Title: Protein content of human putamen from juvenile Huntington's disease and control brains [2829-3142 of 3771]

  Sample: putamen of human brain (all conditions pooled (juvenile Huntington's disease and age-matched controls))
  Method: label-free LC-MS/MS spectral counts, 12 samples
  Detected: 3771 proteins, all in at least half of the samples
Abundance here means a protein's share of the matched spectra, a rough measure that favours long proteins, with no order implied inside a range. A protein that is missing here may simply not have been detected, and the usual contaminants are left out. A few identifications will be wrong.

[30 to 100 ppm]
  Alpha-1B-glycoprotein (A1BG) [P04217]
  ATP-binding cassette sub-family F member 3 (ABCF3) [Q9NUQ8]
  Long-chain-fatty-acid--CoA ligase ACSBG1 (ACSBG1) [Q96GR2]
  Malonate--CoA ligase ACSF3, mitochondrial (ACSF3) [Q4G176]
  N-acyl-aromatic-L-amino acid amidohydrolase (carboxylate-forming) (ACY3) [Q96HD9]
  All-trans-retinol dehydrogenase [NAD(+)] ADH1B (ADH1B) [P00325]
  Alpha-2-HS-glycoprotein (AHSG) [P02765]
  A-kinase anchor protein 7 isoforms alpha and beta (AKAP7) [O43687]
  Apolipoprotein C-I (APOC1) [P02654]
  Apolipoprotein L2 (APOL2) [J3KQL8]
  Rho GTPase-activating protein 39 (ARHGAP39) [Q9C0H5]
  Rho guanine nucleotide exchange factor 11 (ARHGEF11) [O15085]
  E3 ubiquitin-protein ligase ARIH1 (ARIH1) [Q9Y4X5]
  Splicing regulator ARVCF (ARVCF) [O00192]
  Tether containing UBX domain for GLUT4 (ASPSCR1) [Q9BZE9]
  Autophagy-related protein 2 homolog B (ATG2B) [Q96BY7]
  Autophagy-related protein 9A (ATG9A) [Q7Z3C6]
  ATP synthase F(0) complex subunit C1, mitochondrial (ATP5MC1/ATP5MC3/ATP5MC2) [P05496]
  Beta-1,4-glucuronyltransferase 1 (B4GAT1) [O43505]
  BRISC and BRCA1-A complex member 2 (BABAM2) [Q9NXR7]
  Complement C1q-like protein 3 (C1QL3) [Q5VWW1]
  C2 domain-containing protein 2 (C2CD2) [Q9Y426]
  C2 domain-containing protein 5 (C2CD5) [Q86YS7]
  Complement C5 (C5) [P01031]
  Uncharacterized protein C6orf136 (C6orf136) [Q5SQH8]
  Carbonic anhydrase 5B, mitochondrial (CA5B) [Q9Y2D0]
  Calcium-dependent secretion activator 2 (CADPS2) [Q86UW7]
  Calmodulin-regulated spectrin-associated protein 1 (CAMSAP1) [Q5T5Y3]
  Probable cysteine--tRNA ligase, mitochondrial (CARS2) [Q9HA77]
  Cystathionine beta-synthase (CBS) [P35520]
  Coiled-coil and C2 domain-containing protein 1A (CC2D1A) [Q6P1N0]
  Coiled-coil and C2 domain-containing protein 1B (CC2D1B) [H7C1U3]
  Cell division cycle and apoptosis regulator protein 1 (CCAR1) [Q8IX12]
  CD109 antigen (CD109) [Q6YHK3]
  Cdc42 effector protein 2 (CDC42EP2) [O14613]
  Centrosomal protein of 41 kDa (CEP41) [Q9BYV8]
  Choline dehydrogenase, mitochondrial (CHDH) [Q8NE62]
  Cyclin-dependent kinases regulatory subunit 2 (CKS2) [P33552]
  Claudin domain-containing protein 1 (CLDND1) [A0A0R4J2F2]
  CKLF-like MARVEL transmembrane domain-containing protein 4 (CMTM4) [Q8IZR5]
  CCR4-NOT transcription complex subunit 1 (CNOT1) [A5YKK6]
  Contactin-associated protein-like 5 (CNTNAP5) [Q8WYK1]
  Coatomer subunit epsilon (COPE) [O14579]
  Coatomer subunit gamma-2 (COPG2) [Q9UBF2]
  Coatomer subunit zeta-1 (COPZ1) [P61923]
  Ubiquinone biosynthesis O-methyltransferase, mitochondrial (COQ3) [Q9NZJ6]
  Atypical kinase COQ8A, mitochondrial (COQ8A) [Q8NI60]
  Cytochrome c oxidase subunit 7C, mitochondrial (COX7C) [P15954]
  Cytoplasmic polyadenylation element-binding protein 2 (CPEB2/CPEB3) [Q7Z5Q1]
  Protein CREG1 (CREG1) [O75629]
  Tyrosine-protein kinase CSK (CSK) [P41240]
  Chondroitin sulfate proteoglycan 5 (CSPG5) [O95196]
  Cysteine and glycine-rich protein 2 (CSRP2) [Q16527]
  Aspartate--tRNA ligase, mitochondrial (DARS2) [Q6PI48]
  Aromatic-L-amino-acid decarboxylase (DDC) [P20711]
  Protein DDI1 homolog 2 (DDI2) [Q5TDH0]
  DENN domain-containing protein 10 (DENND10) [Q8TCE6]
  Diacylglycerol kinase eta (DGKH) [Q86XP1]
  Dihydroorotate dehydrogenase (quinone), mitochondrial (DHODH) [Q02127]
  Double C2-like domain-containing protein alpha (DOC2A) [Q14183]
  Dedicator of cytokinesis protein 10 (DOCK10) [Q96BY6]
  Epidermal growth factor receptor (EGFR) [P00533]
  Eukaryotic translation initiation factor 2A (EIF2A) [Q9BY44]
  ELAV-like protein 3 (ELAVL3) [Q14576]
  Mammalian ependymin-related protein 1 (EPDR1) [Q9UM22]
  Epidermal growth factor receptor substrate 15-like 1 (EPS15L1) [Q9UBC2]
  Endoplasmic reticulum aminopeptidase 1 (ERAP1) [Q9NZ08]
  Erbin (ERBIN) [Q96RT1]
  Endoplasmic reticulum-Golgi intermediate compartment protein 1 (ERGIC1) [Q969X5]
  Coagulation factor XIII A chain (F13A1) [P00488]
  40-kDa huntingtin-associated protein (F8A1) [P23610]
  Gastrotropin (FABP6) [P51161]
  Protein FAM241B (FAM241B) [Q96D05]
  F-box only protein 21 (FBXO21) [O94952]
  F-box only protein 41 (FBXO41) [Q8TF61]
  Acidic fibroblast growth factor intracellular-binding protein (FIBP) [O43427]
  FK506-binding protein 15 (FKBP15) [Q5T1M5]
  Protein farnesyltransferase subunit beta (FNTB) [P49356]
  Protein furry homolog (FRY) [Q5TBA9]
  Alpha-ketoglutarate-dependent dioxygenase FTO (FTO) [Q9C0B1]
  RNA-binding protein FXR1 (FXR1) [P51114]
  Gigaxonin (GAN) [Q9H2C0]
  Vitamin D-binding protein (GC) [D6RF35]
  ADP-ribosylation factor-binding protein GGA1 (GGA1) [Q9UJY5]
  GMP reductase 1 (GMPR) [P36959]
  Hyaluronan and proteoglycan link protein 4 (HAPLN4) [Q86UW8]
  HLA class II histocompatibility antigen, DR alpha chain (HLA-DRA) [P01903]
  HSPE1-MOB4 readthrough (HSPE1-MOB4) [S4R3N1]
  Serine protease HTRA1 (HTRA1) [Q92743]
  Iduronate 2-sulfatase (IDS) [P22304]
  Interferon-induced protein with tetratricopeptide repeats 5 (IFIT5) [Q13325]
  Intraflagellar transport protein 27 homolog (IFT27) [Q9BW83]
  Immunoglobulin heavy variable 3-74 (IGHV3-74) [A0A0B4J1X5]
  Immunoglobulin kappa variable 3-20 (IGKV3-20) [P01619]
  Protein IMPACT (IMPACT) [Q9P2X3]
  Iron-sulfur cluster assembly 2 homolog, mitochondrial (ISCA2) [Q86U28]
  Iron-sulfur cluster assembly enzyme ISCU (ISCU) [Q9H1K1]
  E3 ubiquitin-protein ligase Itchy homolog (ITCH) [Q96J02]
  Integrin alpha-7 (ITGA7) [J3KNV4]
  BTB/POZ domain-containing protein KCTD21 (KCTD21) [Q4G0X4]
  Kinesin-like protein KIF11 (KIF11) [P52732]
  LIM and cysteine-rich domains protein 1 (LMCD1) [Q9NZU5]
  Lysophospholipid acyltransferase LPCAT4 (LPCAT4) [Q643R3]
  Leucine-rich alpha-2-glycoprotein (LRG1) [P02750]
  Leucine-rich repeat-containing protein 20 (LRRC20) [Q8TCA0]
  Volume-regulated anion channel subunit LRRC8D (LRRC8D) [Q7L1W4]
  Protein LSM14 homolog A (LSM14A) [Q8ND56]
  Leucine zipper protein 1 (LUZP1) [Q86V48]
  Core histone macro-H2A.2 (MACROH2A2) [Q9P0M6]
  m-AAA protease-interacting protein 1, mitochondrial (MAIP1) [Q8WWC4]
  Midasin (MDN1) [Q9NU22]
  Major facilitator superfamily domain-containing protein 6 (MFSD6) [Q6ZSS7]
  Transport and Golgi organization protein 1 homolog (MIA3) [Q5JRA6]
  Ubiquitin carboxyl-terminal hydrolase MINDY-3 (MINDY3) [Q9H8M7]
  Myosin phosphatase Rho-interacting protein (MPRIP) [H0Y2S9]
  Methionine-R-sulfoxide reductase B2, mitochondrial (MSRB2) [Q9Y3D2]
  Myotubularin (MTM1) [Q13496]
  Metaxin-3 (MTX3) [Q5HYI7]
  Interferon-induced GTP-binding protein Mx1 (MX1) [P20591]
  E3 ubiquitin-protein ligase MYCBP2 (MYCBP2) [O75592]
  N-alpha-acetyltransferase 10 (NAA10) [P41227]
  Nuclear autoantigenic sperm protein (NASP) [P49321]
  NADH dehydrogenase (ubiquinone) complex I, assembly factor 6 (NDUFAF6) [A0A075B6P0]
  Ribosome quality control complex subunit NEMF (NEMF) [O60524]
  RNA-binding protein Nova-2 (NOVA2) [Q9UNW9]
  Neuritin (NRN1) [Q9NPD7]
  U8 snoRNA-decapping enzyme (NUDT16) [Q96DE0]
  Diphosphoinositol polyphosphate phosphohydrolase 2 (NUDT4) [Q9NZJ9]
  ADP-ribose pyrophosphatase, mitochondrial (NUDT9) [Q9BW91]
  Oxysterol-binding protein-related protein 11 (OSBPL11) [Q9BXB4]
  Palladin (PALLD) [Q8WX93]
  Bifunctional 3'-phosphoadenosine 5'-phosphosulfate synthase 1 (PAPSS1) [O43252]
  Retinal rod rhodopsin-sensitive cGMP 3',5'-cyclic phosphodiesterase subunit delta (PDE6D) [O43924]
  Peroxisomal membrane protein 11B (PEX11B) [O96011]
  PiggyBac transposable element-derived protein 5 (PGBD5) [Q8N414]
  Pleckstrin homology domain-containing family A member 1 (PLEKHA1) [Q9HB21]
  Pleckstrin homology domain-containing family A member 5 (PLEKHA5) [Q9HAU0]
  Peptidyl-prolyl cis-trans isomerase-like 1 (PPIL1) [Q9Y3C6]
  Serine/threonine-protein phosphatase 6 catalytic subunit (PPP6C) [O00743]
  Serine/threonine-protein phosphatase 6 regulatory subunit 3 (PPP6R3) [Q5H9R7]
  Proteasome subunit beta type-9 (PSMB9) [P28065]
  Phosphoserine phosphatase (PSPH) [P78330]
  Prostaglandin reductase 3 (PTGR3) [Q8N4Q0]
  Parathymosin (PTMS) [P20962]
  Peptidyl-tRNA hydrolase 2, mitochondrial (PTRH2) [Q9Y3E5]
  Glycogen phosphorylase, liver form (PYGL) [P06737]
  Ras-related protein Rab-27B (RAB27B) [O00194]
  Ras-related protein Rab-33A (RAB33A) [Q14088]
  Ran-binding protein 3 (RANBP3) [Q9H6Z4]
  Ran-binding protein 9 (RANBP9) [Q96S59]
  RNA-binding protein 14 (RBM14) [Q96PK6]
  Retinol dehydrogenase 13 (RDH13) [Q8NBN7]
  Receptor expression-enhancing protein 1 (REEP1) [Q9H902]
  Reticulophagy regulator 3 (RETREG3) [Q86VR2]
  Regulator of G-protein signaling 17 (RGS17) [Q9UGC6]
  Large ribosomal subunit protein eL22 (RPL22) [P35268]
  Large ribosomal subunit protein eL24 (RPL24) [P83731]
  Small ribosomal subunit protein eS27 (RPS27) [P42677]
  Small ribosomal subunit protein uS14 (RPS29) [P62273]
  Regulatory-associated protein of mTOR (RPTOR) [Q8N122]
  Ribonucleoside-diphosphate reductase subunit M2 B (RRM2B) [Q7LG56]
  Reticulon-4 receptor-like 2 (RTN4RL2) [Q86UN3]
  Myotubularin-related protein 13 (SBF2) [Q86WG5]
  SEC23-interacting protein (SEC23IP) [Q9Y6Y8]
  Selenide, water dikinase 1 (SEPHS1) [P49903]
  Serine incorporator 1 (SERINC1) [Q9NRX5]
  Neuroserpin (SERPINI1) [Q99574]
  SH3 and PX domain-containing protein 2A (SH3PXD2A) [Q5TCZ1]
  Protein shisa-4 (SHISA4) [Q96DD7]
  Signal-induced proliferation-associated 1-like protein 1 (SIPA1L1) [O43166]
  Sodium/potassium/calcium exchanger 2 (SLC24A2) [Q9UI40]
  Proton-coupled zinc antiporter SLC30A9, mitochondrial (SLC30A9) [Q6PML9]
  Zinc transporter ZIP10 (SLC39A10) [Q9ULF5]
  Small acidic protein (SMAP) [O00193]
  Structural maintenance of chromosomes protein 3 (SMC3) [Q9UQE7]
  Small nuclear ribonucleoprotein Sm D1 (SNRPD1) [P62314]
  Small nuclear ribonucleoprotein-associated protein N (SNRPN) [P63162]
  Beta-2-syntrophin (SNTB2) [Q13425]
  SPARC (SPARC) [P09486]
  Spermatogenesis-associated protein 20 (SPATA20) [Q8TB22]
  Sulfide:quinone oxidoreductase, mitochondrial (SQOR) [Q9Y6N5]
  Translocon-associated protein subunit alpha (SSR1) [P43307]
  Signal transducing adapter molecule 2 (STAM2) [O75886]
  SURP and G-patch domain-containing protein 2 (SUGP2) [Q8IX01]
  Small ubiquitin-related modifier 2 (SUMO2) [P61956]
  Synapse-associated protein 1 (SYAP1) [Q96A49]
  TGF-beta-activated kinase 1 and MAP3K7-binding protein 2 (TAB2) [Q9NYJ8]
  Threonine--tRNA ligase 2, cytoplasmic (TARS3) [A2RTX5]
  Tax1-binding protein 1 (TAX1BP1) [Q86VP1]
  Tax1-binding protein 3 (TAX1BP3) [O14907]
  Testis-expressed protein 2 (TEX2) [Q8IWB9]
  Voltage-gated monoatomic cation channel TMEM109 (TMEM109) [Q9BVC6]
  Chromosome 1 open reading frame 160, isoform CRA_e (TMEM222) [H0Y861]
  DNA topoisomerase 1 (TOP1) [P11387]
  DNA topoisomerase 2-alpha (TOP2A) [P11388]
  EKC/KEOPS complex subunit TP53RK (TP53RK) [Q96S44]
  Trafficking protein particle complex subunit 8 (TRAPPC8) [Q9Y2L5]
  E3 ubiquitin-protein ligase TRIM36 (TRIM36) [Q9NQ86]
  Tetraspanin-15 (TSPAN15) [O95858]
  Tau-tubulin kinase 1 (TTBK1) [Q5TCY1]
  Thymidine phosphorylase (TYMP) [P19971]
  SUMO-activating enzyme subunit 2 (UBA2) [Q9UBT2]
  SUMO-conjugating enzyme UBC9 (UBE2I) [P63279]
  Nucleolar pre-ribosomal-associated protein 1 (URB1) [O60287]
  Ubiquitin carboxyl-terminal hydrolase 10 (USP10) [Q14694]
  Ubiquitin carboxyl-terminal hydrolase 15 (USP15) [Q9Y4E8]
  Vesicle-associated membrane protein 3 (VAMP3) [Q15836]
  Vacuole membrane protein 1 (VMP1) [Q96GC9]
  Intermembrane lipid transfer protein VPS13D (VPS13D) [Q5THJ4]
  WD repeat and FYVE domain-containing protein 1 (WDFY1) [Q8IWB7]
  WD repeat and HMG-box DNA-binding protein 1 (WDHD1) [O75717]
  WD repeat-containing protein 11 (WDR11) [Q9BZH6]
  WAS/WASL-interacting protein family member 2 (WIPF2) [Q8TF74]
  WAS/WASL-interacting protein family member 3 (WIPF3) [A6NGB9]
  Ubiquitin thioesterase OTU1 (YOD1) [Q5VVQ6]

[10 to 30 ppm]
  Beta-actin-like protein 2 (ACTBL2) [Q562R1]
  Adhesion G-protein coupled receptor G1 (ADGRG1) [Q9Y653]
  Cytosolic carboxypeptidase 1 (AGTPBP1) [Q9UPW5]
  Proline-rich AKT1 substrate 1 (AKT1S1) [Q96B36]
  Serine/threonine-protein phosphatase 6 regulatory ankyrin repeat subunit A (ANKRD28) [O15084]
  Acidic leucine-rich nuclear phosphoprotein 32 family member E (ANP32E) [Q9BTT0]
  ADP-ribosylation factor 5 (ARF5) [P84085]
  Actin-related protein 2/3 complex subunit 1B (ARPC1B) [O15143]
  cAMP-regulated phosphoprotein 21 (ARPP21) [Q9UBL0]
  Argininosuccinate lyase (ASL) [P04424]
  Endoplasmic reticulum transmembrane helix translocase (ATP13A1) [Q9HD20]
  BAG family molecular chaperone regulator 2 (BAG2) [O95816]
  Bromodomain-containing protein 2 (BRD2) [P25440]
  Ceramide synthase 1 (CERS1) [P27544]
  Chitinase domain-containing protein 1 (CHID1) [Q9BWS9]
  Inhibitor of nuclear factor kappa-B kinase subunit alpha (CHUK) [O15111]
  Collagen alpha-1(III) chain (COL3A1) [P02461]
  Casein kinase I isoform epsilon (CSNK1E) [P49674]
  DENN domain-containing protein 4B (DENND4B) [O75064]
  Diacylglycerol kinase (DGKI) [E7EM72]
  DnaJ homolog subfamily C member 8 (DNAJC8) [O75937]
  Desmoplakin (DSP) [P15924]
  3-beta-hydroxysteroid-Delta(8),Delta(7)-isomerase (EBP) [Q15125]
  Very long chain fatty acid elongase 1 (ELOVL1) [Q9BW60]
  Echinoderm microtubule-associated protein-like 2 (EML2) [C9JRL6]
  Band 4.1-like protein 5 (EPB41L5) [Q9HCM4]
  Protein 4.2 (EPB42) [P16452]
  Protein furry homolog-like (FRYL) [O94915]
  Gamma-aminobutyric acid receptor subunit beta-1 (GABRB1) [P18505]
  Lysophospholipase D GDPD1 (GDPD1) [Q8N9F7]
  ADP-ribosylation factor-binding protein GGA3 (GGA3) [Q9NZ52]
  Glutathione hydrolase 5 proenzyme (GGT5) [P36269]
  Cytokine-like nuclear factor N-PAC (GLYR1) [Q49A26]
  Prosaposin receptor GPR37 (GPR37) [O15354]
  G protein-regulated inducer of neurite outgrowth 3 (GPRIN3) [Q6ZVF9]
  General transcription factor II-I (GTF2I) [P78347]
  Intracellular hyaluronan-binding protein 4 (HABP4) [Q5JVS0]
  Histone deacetylase 2 (HDAC2) [Q92769]
  Intercellular adhesion molecule 1 (ICAM1) [P05362]
  Iron-sulfur cluster assembly 1 homolog, mitochondrial (ISCA1) [Q9BUE6]
  Integrin beta-8 (ITGB8) [P26012]
  Potassium voltage-gated channel subfamily A member 6 (KCNA6) [P17658]
  UPF0606 protein KIAA1549 (KIAA1549) [Q9HCM3]
  Kinesin-associated protein 3 (KIFAP3) [Q92845]
  Leucine-rich repeat-containing protein 7 (LRRC7) [Q96NW7]
  E3 ubiquitin-protein ligase MARCHF5 (MARCHF5) [Q9NX47]
  Major facilitator superfamily domain-containing protein 4A (MFSD4A) [Q8N468]
  Mitoguardin 1 (MIGA1) [Q8NAN2]
  Protein MIX23 (MIX23) [Q4VC31]
  M-phase phosphoprotein 8 (MPHOSPH8) [Q99549]
  Large ribosomal subunit protein uL4m (MRPL4) [Q9BYD3]
  NLR family member X1 (NLRX1) [Q86UT6]
  Neuronal pentraxin-2 (NPTX2) [P47972]
  Optic atrophy 3 protein (OPA3) [Q9H6K4]
  5-oxoprolinase (OPLAH) [O14841]
  tRNA N6-adenosine threonylcarbamoyltransferase (OSGEP) [Q9NPF4]
  Osteoclast-stimulating factor 1 (OSTF1) [Q92882]
  3-oxoacyl-[acyl-carrier-protein] synthase, mitochondrial (OXSM) [Q9NWU1]
  Pantothenate kinase 2, mitochondrial (PANK2) [Q9BZ23]
  Membrane-associated phosphatidylinositol transfer protein 1 (PITPNM1) [O00562]
  Pleckstrin homology domain-containing family A member 6 (PLEKHA6) [Q9Y2H5]
  Serine/threonine-protein phosphatase 6 regulatory subunit 1 (PPP6R1) [Q9UPN7]
  PH and SEC7 domain-containing protein 2 (PSD2) [Q9BQI7]
  Pseudouridine-5'-phosphatase (PUDP) [Q08623]
  Guanine nucleotide exchange factor MSS4 (RABIF) [P47224]
  Rab-like protein 3 (RABL3) [Q5HYI8]
  Ras GTPase-activating protein nGAP (RASAL2) [Q9UJF2]
  RNA-binding protein 39 (RBM39) [Q14498]
  Ribonuclease pancreatic (RNASE1) [P07998]
  Regulation of nuclear pre-mRNA domain-containing protein 1B (RPRD1B) [Q9NQG5]
  Ribosomal protein S6 kinase alpha-5 (RPS6KA5) [O75582]
  RWD domain-containing protein 1 (RWDD1) [Q9H446]
  Protein S100-A4 (S100A4) [P26447]
  Spliceosome associated factor 3, U4/U6 recycling protein (SART3) [Q15020]
  Syndecan-2 (SDC2) [P34741]
  Translocation protein SEC63 homolog (SEC63) [Q9UGP8]
  Serpin H1 (SERPINH1) [P50454]
  SEC14 domain and spectrin repeat-containing protein 1 (SESTD1) [Q86VW0]
  Monocarboxylate transporter 8 (SLC16A2) [P36021]
  Mitochondrial glutamate carrier 2 (SLC25A18) [Q9H1K4]
  Mitochondrial carnitine/acylcarnitine carrier protein (SLC25A20) [O43772]
  Mitochondrial uncoupling protein 4 (SLC25A27) [O95847]
  Sarcolemmal membrane-associated protein (SLMAP) [Q14BN4]
  Extracellular superoxide dismutase [Cu-Zn] (SOD3) [P08294]
  Stathmin-3 (STMN3) [Q9NZ72]
  Syntaxin-8 (STX8) [Q9UNK0]
  Switch-associated protein 70 (SWAP70) [Q9UH65]
  Tapasin (TAPBP) [O15533]
  TBC1 domain family member 15 (TBC1D15) [Q8TC07]
  Tubulin-specific chaperone cofactor E-like protein (TBCEL) [Q5QJ74]
  Thiamine-triphosphatase (THTPA) [Q9BU02]
  Transmembrane emp24 domain-containing protein 7 (TMED7) [Q9Y3B3]
  Protein TMED8 (TMED8) [Q6PL24]
  Transmembrane protein 132A (TMEM132A) [Q24JP5]
  TP53-binding protein 1 (TP53BP1) [Q12888]
  E3 ubiquitin-protein ligase TRIM32 (TRIM32) [Q13049]
  Ubiquitin conjugation factor E4 A (UBE4A) [Q14139]
  von Willebrand factor (VWF) [P04275]
  Centromere/kinetochore protein zw10 homolog (ZW10) [O43264]